## Tsen54 (RCG32786, isoform CRA_b) in Rattus norvegicus

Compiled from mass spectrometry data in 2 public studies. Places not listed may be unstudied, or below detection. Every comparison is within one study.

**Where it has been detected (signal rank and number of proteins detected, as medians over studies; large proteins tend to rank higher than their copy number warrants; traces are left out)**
- heart primordium [no. 3900 of 7200 (1 study)]
- primitive heart tube [no. 4100 of 7100 (1 study)]
- INS-1E cells [no. 5400 of 10000 (1 study)]

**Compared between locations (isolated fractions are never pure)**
- Rattus norvegicus INS-1E cells; membrane fraction vs total lysate: 3x lower (n=3)